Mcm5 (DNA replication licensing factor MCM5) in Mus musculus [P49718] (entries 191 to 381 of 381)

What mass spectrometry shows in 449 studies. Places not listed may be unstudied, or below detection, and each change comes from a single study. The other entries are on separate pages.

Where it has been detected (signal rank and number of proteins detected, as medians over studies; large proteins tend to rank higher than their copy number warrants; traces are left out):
- gastric epithelial cells | no. 1600 of 4400 (1 study)
- marginal zone B cells | no. 1800 of 4900 (1 study)
- splenic marginal zone B cells | no. 1800 of 4900 (1 study)
- C2C12 myotubes | no. 1900 of 5400 (2 studies, 1400 to 2300)
- intestinal epithelial cells | no. 2200 of 7300 (1 study)
- EpH4 cells | no. 1100 of 1800 (1 study)
- podocytes | no. 2300 of 7400 (1 study)
- lymph node fibroblastic reticular cells | no. 1400 of 2800 (1 study)
- intestinal crypts | no. 1700 of 3800 (2 studies, 1100 to 2200)
- small intestine | no. 2100 of 6000 (2 studies, 1900 to 2300)
- 2-cell embryo | no. 1300 of 2200 (1 study)
- dorsal root ganglion macrophages | no. 1200 of 1900 (1 study)
- cortical neurons | no. 2100 of 5500 (7 studies, 890 to 5100)
- gonadal white adipocytes | no. 2500 of 7600 (1 study)
- peritoneal exudate cells | no. 2000 of 4700 (1 study)
- pericytes | no. 2100 of 5000 (1 study)
- stomach | no. 2600 of 7700 (3 studies, 1400 to 2700)
- 1-cell embryo | no. 1500 of 2500 (1 study)
- skeletal muscle | no. 2200 of 4600 (3 studies, 1300 to 2400)
- spleen T cells | no. 1900 of 3300 (1 study)
- liver sinusoidal endothelial cells | no. 2700 of 6500 (1 study)
- lung | no. 2700 of 6600 (11 studies, middle half 1900 to 3600)
- granulosa cells | no. 2000 of 3200 (1 study)
- nucleus pulposus | no. 2300 of 4300 (1 study)
- glomerulus | no. 3100 of 7200 (2 studies, 1600 to 4600)
- cecum | no. 2400 of 4200 (1 study)
- calvarial osteoblasts | no. 2600 of 4800 (1 study)
- kidney | no. 3000 of 5900 (7 studies, 740 to 6800)
- brain | no. 3500 of 7800 (3 studies, 2100 to 7200)
- liver | no. 3300 of 6600 (20 studies, middle half 1800 to 4700)
- splenic red pulp macrophages | no. 3200 of 6400 (1 study)
- hippocampal neurons | no. 3600 of 7300 (2 studies, 3400 to 3800)
- lung fibroblasts | no. 3600 of 7100 (1 study)
- primary neurons | no. 4200 of 9200 (1 study)
- liver-recruited macrophages | no. 3000 of 4600 (1 study)
- microglia | no. 3700 of 6800 (4 studies, 390 to 6500)
- glomeruli | no. 4500 of 9700 (1 study)
- visceral adipose tissue | no. 4300 of 8700 (1 study)
- pancreas | no. 3500 of 5300 (2 studies, 1700 to 5400)
- brown adipose tissue | no. 4500 of 7900 (1 study)
- kidney glomerulus | no. 4700 of 8800 (1 study)
- pancreatic islets | no. 4800 of 8500 (2 studies, 4500 to 5100)
- diaphragm | no. 4100 of 6100 (1 study)
- subcutaneous adipose tissue | no. 5100 of 8700 (1 study)
- peritoneal macrophages | no. 4600 of 6800 (1 study)

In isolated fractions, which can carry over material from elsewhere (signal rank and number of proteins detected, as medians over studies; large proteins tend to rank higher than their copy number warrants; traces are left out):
- early differentiated embryonic stem cells, chromatin | no. 57 of 4200 (1 study)
- epiblast stem cells, chromatin | no. 66 of 4000 (1 study)
- embryonic stem cells, chromatin | no. 120 of 3400 (6 studies, 29 to 670)
- bone marrow, cytoplasm | no. 230 of 7300 (1 study)
- MIN6 cells, extracellular vesicles | no. 98 of 1100 (1 study)
- embryonic stem cells, nucleus | no. 280 of 5400 (2 studies, 170 to 390)
- embryonic stem cells, cytosol | no. 230 of 3300 (1 study)
- embryonic fibroblasts, chromatin gradient fraction 4 | no. 170 of 1900 (1 study)
- C2C12 cells, cytoplasm | no. 350 of 6900 (1 study)
- brain endothelial cells, extracellular vesicles | no. 300 of 4900 (1 study)
- embryonic stem cells, nuclear extract | no. 250 of 3200 (2 studies, 220 to 280)
- pancreas, soluble fraction | no. 310 of 4000 (1 study)
- SCLC cells, extracellular vesicles | no. 240 of 2300 (1 study)
- bone marrow, membranes | no. 460 of 8500 (1 study)
- pluripotent stem cells, chromatin | no. 500 of 5600 (1 study)
- embryonic fibroblasts, chromatin gradient fraction 3 | no. 210 of 990 (1 study)
- hepatic stellate cells, cytosol | no. 390 of 3100 (1 study)
- stem cells, chromatin | no. 460 of 4300 (1 study)
- cancer-associated fibroblasts, culture medium | no. 440 of 3400 (1 study)
- induced regulatory T cells, cell surface | no. 390 of 2400 (1 study)
- embryonic stem cells, mitotic chromosomes | no. 450 of 3100 (1 study)
- small intestinal epithelial cells, cytosol | no. 600 of 4900 (1 study)
- GT1-7 cells, light organelle pellet | no. 510 of 3500 (1 study)
- neocortex, 80S ribosomes | no. 420 of 2200 (1 study)
- C2C12 cells, nucleus | no. 690 of 5800 (1 study)
- mesothelial cells, cytosol | no. 630 of 4200 (1 study)
- cytotoxic T cells, extracellular vesicles | no. 380 of 1500 (1 study)
- GT1-7 cells, mitochondria | no. 600 of 3400 (1 study)
- MH-S cells, extracellular vesicles | no. 730 of 4300 (1 study)
- T-cell blasts, T-cell immunological synaptosomes | no. 660 of 3300 (1 study)
- T-cell blasts, exosomes | no. 700 of 3500 (1 study)
- bone marrow neutrophils, neutrophil extracellular traps | no. 830 of 4600 (1 study)
- mesothelial cells, membranes | no. 950 of 6000 (1 study)
- dermal microvascular endothelial cells, extracellular vesicles | no. 750 of 3300 (1 study)
- RAW264.7 cells, phagosomes | no. 710 of 2800 (1 study)
- embryonic fibroblasts, membranes | no. 890 of 3700 (1 study)
- hepatic stellate cells, membranes | no. 930 of 3900 (1 study)
- E0771 LM2 cells, plasma membrane | no. 920 of 3300 (1 study)
- bone marrow neutrophils, neutrophil extracellular traps (Mus musculus with SFTS virus) | no. 1100 of 4200 (1 study)
- small intestinal epithelial cells, membranes | no. 1800 of 6400 (1 study)

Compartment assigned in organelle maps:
- cytosol | RAW264.7 cells
- nucleus | RAW264.7 cells

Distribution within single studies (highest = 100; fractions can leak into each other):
- blastocyst 100, 8-cell embryo 28, morula 23, 2-cell embryo 8, down to 4-cell embryo 7
- thymus 100, spleen 12, lung 2
- blastocyst 100, morula 60, 8-cell embryo 52, late 2-cell embryo 41, down to late 1-cell embryo 33
- BV-2 cells 100, microglia 6, cultured microglia 4
- bone marrow 100, spleen 73, large intestine 21, small intestine 12, down to gonadal adipose tissue 5
- paw skin 100
- fractions of 4T1 cells: small extracellular vesicles 100, large extracellular vesicles 61, blebbisomes 52, 2800 g pellet 16

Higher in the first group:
- LPS + IL-4 stimulation vs naive [primary B cells from mouse lymph nodes, activated in culture]: 7.1-fold (n=3)
- activated vs naive [primary B cells from mouse lymph nodes]: 4.5-fold (n=3)
- LPS and IL-4 (24 h) vs naive [CD19+ B cells sorted from lymph nodes of adult C57BL/6 mice]: 4-fold (n=3)
- anti-CD40 (40 h) vs naive [B cells purified from lymph nodes of adult C57BL/6 mice]: 2.8-fold (n=3)
- anti-CD40 + IL-4 (40 h) vs naive [B cells purified from lymph nodes of adult C57BL/6 mice]: 7.5-fold (n=3)
- anti-IgM (40 h) vs naive [B cells purified from lymph nodes of adult C57BL/6 mice]: 8.7-fold (n=3)
- anti-IgM + anti-CD40 (40 h) vs naive [B cells purified from lymph nodes of adult C57BL/6 mice]: 8.3-fold (n=3); this study has 2 more such comparisons
- blastocyst vs full-grown oocyte [blastocysts from C57BL/6J female x PWK/PhJ male mice, cultured in vitro from 8-cell embryos vs full-grown oocytes of C57BL/6J female mice]: 4.8-fold (n=2)
- mTOR inhibitor (2 days) vs normal E4.5 [single pre-implantation mouse embryos]: 1.7-fold (n=5)
- sorafenib vs DMSO [C2C12 mouse myotubes]: 1.8-fold (n=3)
- CD3/CD28 stimulation for 48 h vs not stimulated, Foxk1 knockout [CD8+ T cells from wild-type mice]: 2.5-fold (n=4)
- DSS colitis day 10 vs healthy [decellularized extracellular matrix of colon from mice]: 2.4-fold (n=5)
- wild-type C. rodentium-attached cells (6 dpi) vs uninfected [EpCAM+ colonic epithelial cells sorted from distal colon of C57BL/6 mice]: 1.8-fold (n=3)
- CRM12 C. rodentium-attached cells (6 dpi) vs uninfected [EpCAM+ colonic epithelial cells sorted from distal colon of C57BL/6 mice]: 1.7-fold (n=3)
- cardiomyocyte Rhot1/2 knockout vs control, at 4 weeks of age [left ventricular heart tissue of mice with cardiomyocyte-selective Rhot1/2 deletion or controls]: 2.5-fold (n=6)
- Lrrc58 siRNA B vs scramble siRNA [primary hepatocytes isolated from mouse liver, cultured]: 1.4-fold (n=5)
- wild-type Citrobacter rodentium infection vs uninfected [intestinal epithelial cells isolated from the colon of mice]: 1.4-fold (n=2)
- ischemia-reperfusion injury vs sham, both on control diet [kidney of male mice]: 1.5-fold (n=3)
- liver-specific Uox knockout vs control [kidney of mice with hepatocyte-specific Uox deletion and control mice]: 2.1-fold (n=6)
- anti-THSD7A IgG vs control IgG, in wild-type mice [isolated glomeruli of mice]: 3.5-fold (n=7)
- CDAHFD vs regular chow [liver of mice]: 3.4-fold (n=6)
- 2% cholesterol vs none, both Coasy ASO on CDAHFD [liver of mice]: 2.1-fold (n=6)
- CCl4 vs olive oil control [liver of male C57BL/6 mice]: 4.3-fold (n=3)
- hepatocyte Tsc1 knockout with RagA GTP vs wild type [livers of adult female mice after 24 h fasting]: 1.9-fold (n=4)
- liver-specific Lonp1 knockout vs wild type [liver of mice]: 2-fold (n=3)
- hepatocyte-specific Atg7 knockout vs control [cytoplasmic fraction of livers from 3-month-old C57BL/6 mice]: 7.2-fold
- hepatocyte Atg7 knockout with p62 S351A vs control [cytoplasmic fraction of livers from 3-month-old C57BL/6 mice]: 4.4-fold
- high-fat diet vs normal chow diet [liver of mice]: 2.7-fold (n=8)
- bleomycin (21 days) vs PBS, in wild type [lung of adult C57BL/6J mice]: 1.5-fold (n=3)
- APP NL-G-F knock-in vs wild type, 12 months old [CD11b-positive microglia isolated from cerebrum of mice]: 1.8-fold (n=3)
- Cln3Δex7/8 homozygous vs control, at 12 months of age [acutely isolated (CD11b MACS) microglia from mice]: 2.3-fold (n=4)
- 24 h activation with anti-CD3/CD28 vs resting, young mice [naive CD4+ T cells purified from spleens of mice]: 6.4-fold (n=3)
- cerulein-induced acute pancreatitis vs sham [pancreas of mice]: 1.7-fold (n=6)
- siRNA knockdown vs negative control siRNA [cultured NG2-positive pericytes from mouse skin]: 1.7-fold (n=3)
- Pkp2 conditional knockout vs control [right ventricle of mice]: 1.4-fold (n=5)
- round spermatids vs late diplotene spermatocytes [sorted male germ cells from mouse testis]: 2.3-fold (n=3)
- spared nerve injury vs sham surgery, 14 days after [sciatic nerve of 4-week-old female mice]: 2.8-fold (n=5)
- activated (CD11a-positive) vs control (CD11a-negative) CD4+ T cells, in wild-type mice [flow-sorted splenic CD4+ T cells from Plasmodium chabaudi-infected mice at day 6 of infection]: 3.3-fold (n=3)
- activated (CD11a-positive) vs control (CD11a-negative) CD4+ T cells, in P2rx7 knockout mice [flow-sorted splenic CD4+ T cells from Plasmodium chabaudi-infected mice at day 6 of infection]: 6.5-fold (n=3)
- Mov10l1 conditional knockout vs littermate control [testes of adult mice]: 1.7-fold (n=5)

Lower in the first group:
- trametinib plus nintedanib (7 days) vs untreated [secreted proteins in concentrated culture supernatant of mouse 9091 pancreatic cancer cells]: quantified only in 9091 control (n=3)
- rapamycin vs no rapamycin, both with anti-IgM + anti-CD40 + IL-4 [primary B cells from mouse lymph nodes, activated in culture]: 1.5-fold (n=3)
- MYCi361 vs untreated, both activated [primary B cells from mouse lymph nodes]: 3.1-fold (n=3)
- CD3/CD28 activation for 48 h vs non-stimulated, empty vector [primary CD4+ T cells from mice transduced with an empty vector]: 1.7-fold (n=4)
- oxaliplatin (50 uM, 48 h) vs vehicle [cultured dorsal root ganglion explants of adult wild-type mice]: quantified only in Vehicle (n=4)
- oxaliplatin (25 uM, 48 h) vs vehicle [cultured dorsal root ganglion explants of adult wild-type mice]: quantified only in Vehicle (n=4)
- 2iL to serum/LIF for 7 days vs 2iL [mouse E14Tg2a embryonic stem cells]: 1.6-fold (n=3)
- differentiated enterocyte-like state (Wnt inhibition with IWP-2) vs crypt-like state (Wnt stimulation with CHIR99021) [mini-gut organoids grown from mouse Lgr5+ intestinal stem cells in Matrigel]: 2.4-fold (n=3)
- differentiated (Wnt inhibition, IWP-2) vs crypt-like (Wnt stimulation, CHIR99021) [mini-gut organoids grown in Matrigel from mouse Lgr5+ intestinal stem cells]: 2.4-fold (n=3)
- 4 weeks vs 1 week of age [kidney of C57BL/6J mice]: 7.7-fold (n=10)
- postnatal day 1 vs embryonic day 15.5, wild type [whole lenses of postnatal day 1 C57BL/6J mice vs whole lenses of embryonic day 15.5 C57BL/6J mice]: 1.5-fold (n=3)
- AML1-ETO-driven vs MLL-AF9-driven leukemia [leukemia stem cell-enriched GFP+Kit+ bone marrow cells from mice transplanted with LSK cells transduced with an oncogene]: 2.3-fold (n=4)
- NPLC0393 vs no NPLC0393, both with CCl4 [liver of male C57BL/6 mice]: 3.1-fold (n=3)
- 4 weeks vs 1 week of age [liver of C57BL/6J mice]: 3.8-fold (n=10)
- p62 T352A knock-in vs p62 wild type, both with hepatocyte Atg7 knockout [cytoplasmic fraction of livers from 3-month-old C57BL/6 mice]: 4.5-fold
- treadmill exercise training vs sedentary, both on a high-fat diet [liver of mice]: 2.2-fold (n=8)
- 450 mOsm/l medium vs 350 mOsm/l control, both at 37 °C [quiescent primary lung fibroblasts from mice, grown to confluence in culture]: 1.3-fold (n=2)
- Neisseria OMVs (50 µg/mL, 24 h) vs PBS [mouse macrophages in culture]: 1.7-fold (n=3)
- LPS (100 ng/ml, 24 h) vs untrained [macrophages differentiated in culture from mouse Hoxb8 progenitors with M-CSF]: 1.8-fold (n=4)
- poly(I:C) (10 µg/ml, 24 h) vs untrained [macrophages differentiated in culture from mouse Hoxb8 progenitors with M-CSF]: 1.8-fold (n=4)
- E15.5 vs E14 [neocortex lysate of CD-1 mice]: 2-fold (n=3)
- P0 vs E17 [neocortex lysate of CD-1 mice]: 5.1-fold (n=3)
- E17 vs E15.5 [polysome fraction from neocortex of CD-1 mice]: 2.6-fold (n=3)
- Ap2m1 knockout (tamoxifen) vs wild type (ethanol) [cultured neural progenitor cells from embryonic mouse telencephalon (Ap2m1 lox/lox CAG-Cre-ER) at day in vitro 3]: 5.6-fold (n=3)
- valinomycin vs vehicle [mouse NIH-3T3 fibroblasts]: 2.4-fold (n=3)
- postnatal day 5 vs day 2 [oocytes isolated from mouse ovaries]: 1.9-fold (n=6)
- IFN-γ activation vs resting [phagosomes isolated from RAW264.7 mouse macrophages]: 1.7-fold (n=3)
- 4 weeks vs 1 week of age [spleen of C57BL/6J mice]: 2.2-fold (n=10)
- 8 weeks vs 4 weeks of age [spleen of C57BL/6J mice]: 2-fold (n=10)

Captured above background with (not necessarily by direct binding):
- Myc-BirA*-TRIM67 deltaRING pull-down vs Myc-BirA* alone [streptavidin pull-downs of biotinylated proteins from cultured mouse embryonic cortical neurons]: 2-fold (n=2)
- TBK1 pull-down vs GFP alone [affinity pull-downs from cultured mouse cells]: 2-fold (n=8)
- anti-GR pull-down vs IgG pull-down, in wild-type cells [anti-GR ChIP pull-downs from mouse embryonic fibroblasts]: quantified only in wild-type GR (n=3)
- EdU pulse vs DMSO control, harvested immediately [streptavidin pull-downs of EdU-labelled DNA-bound proteins from murine polyomavirus-infected C57 mouse embryonic fibroblasts]: 5.3-fold (n=5)
- EdU pulse-chase (2 h) vs DMSO control with 2 h chase [streptavidin pull-downs of EdU-labelled DNA-bound proteins from murine polyomavirus-infected C57 mouse embryonic fibroblasts]: 11-fold (n=5)
- Morc3-3xFLAG pull-down vs untagged control pull-down [anti-FLAG pull-downs from crosslinked chromatin of mouse embryonic stem cells]: 5.9-fold (n=3)
- wild-type Morc3-3xFLAG rescue pull-down vs untagged control pull-down [anti-FLAG pull-downs from crosslinked chromatin of mouse embryonic stem cells]: 16-fold (n=3)
- anti-ESRRB IP vs control antibody IP, asynchronous cells [control-antibody and anti-ESRRB chromatin immunoprecipitates from crosslinked mouse E14 embryonic stem cells]: 3.9-fold (n=3)
- EU-labelled vs no-EU control, 0 h of NANOG degradation [EU-RNA click-chemistry pull-downs from mouse embryonic stem cells]: 2.4-fold (n=3)
- MCM2-TurboID pull-down vs control [streptavidin pull-downs of biotinylated proteins from S-phase synchronized mouse NIH3T3 cells]: 110-fold (n=2)
- POLE3-TurboID pull-down vs control [streptavidin pull-downs of biotinylated proteins from S-phase synchronized mouse NIH3T3 cells]: 3.4-fold (n=2)
- CHD1 antibody pull-down vs IgG control pull-down [anti-CHD1 pull-downs of crosslinked chromatin from mouse prostate adenocarcinoma epithelial cells vs anti-IgG pull-downs of crosslinked chromatin from mouse prostate adenocarcinoma epithelial cells]: 2.6-fold (n=2)

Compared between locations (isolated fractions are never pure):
- GFP-positive interneurons vs GFP-negative cells, both from sham mice [Mus musculus]: 2.5-fold higher (n=6)
- villi vs crypts, both pair-fed [Mus musculus]: 2.2-fold lower (n=7)
- Lgr5-high cells vs Lgr5-low cells [Mus musculus]: 1.7-fold higher (n=12)
- nucleus vs cytosol [mouse neural stem cells]: 1.8-fold lower (n=4)
- sorted mast cells vs total peritoneal exudate cells [Mus musculus]: 2.2-fold higher (n=6)
- pDC vs cDC1 [Mus musculus]: 3.2-fold lower (n=4)
- pDC vs cDC2 [Mus musculus]: 3.1-fold lower (n=4)
- epithelial cell-enriched fraction vs whole jejunum tissue [Mus musculus]: 1.7-fold lower (n=9)
- TIS vs parental cell lysate [Mus musculus T-cell blasts]: 4.1-fold lower (n=3)
- exosomes vs parental cell lysate [Mus musculus T-cell blasts]: 18-fold lower (n=3)
- TIS vs parental cell lysate [Mus musculus T-cell blasts]: 5-fold lower (n=3)
- exosomes vs parental cell lysate [Mus musculus T-cell blasts]: 3.7-fold lower (n=3)
- thymus vs spleen [Mus musculus]: 7.4-fold higher (n=3)

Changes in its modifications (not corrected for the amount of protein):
- S14 phosphorylation (P49718): etoposide (0.5 µM, 4 h) vs untreated [mouse embryonic stem cells grown in SILAC medium]: 1.9-fold higher (n=2)
- S279 phosphorylation (P49718): HBSS starvation (1 h) vs fed DMEM, in ULK1-re-expressing cells [ULK1/ULK2 double knockout mouse embryonic fibroblasts]: 1.8-fold lower (n=5)
- S315 phosphorylation (P49718): quizartinib (24 h) vs untreated [mouse Ba/F3 cells expressing FLT3-ITD with the insertion in the juxtamembrane domain]: 1.9-fold higher (n=4)